MGDG 16:0_18:1

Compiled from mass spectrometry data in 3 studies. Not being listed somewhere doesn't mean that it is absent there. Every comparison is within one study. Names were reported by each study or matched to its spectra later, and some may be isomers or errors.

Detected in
* aerial parts (Arabidopsis thaliana)	1 study
* shoot (Arabidopsis thaliana)	1 study
* stool (Homo sapiens)	1 study
* feces (Mus musculus)	1 study
* liver (Mus musculus)	1 study
* brain (Mus musculus)	1 study
* aerial parts (Oryza sativa)	1 study
* aerial parts (Solanum melongena)	1 study

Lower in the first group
* upper-ground parts of 17-day-old Arabidopsis thaliana Col-0 plants grown on agar plates | heat stress (38 °C, 1 day) vs control (22 °C) | 1.9× (n=3)